== fmo1, Thiol-specific monooxygenase, Schizosaccharomyces pombe ==

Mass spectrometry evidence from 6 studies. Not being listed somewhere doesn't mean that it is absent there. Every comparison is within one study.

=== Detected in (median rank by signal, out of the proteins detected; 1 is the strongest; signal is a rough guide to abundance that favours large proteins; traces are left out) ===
  cultured cells | rank 420 of 1800 (4 studies, 210 to 720)

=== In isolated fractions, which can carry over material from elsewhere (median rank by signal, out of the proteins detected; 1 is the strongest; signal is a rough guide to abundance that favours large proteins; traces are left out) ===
  cultured cells, culture medium | rank 420 of 2800 (1 study)

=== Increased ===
  phosphate-free medium for 8 h vs before starvation, in Schizosaccharomyces pombe whole-cell lysates: 1.6×
  phosphate-free medium for 12 h vs before starvation, in Schizosaccharomyces pombe whole-cell lysates: 1.8×
  phosphate-free medium for 24 h vs before starvation, in Schizosaccharomyces pombe whole-cell lysates: 1.8×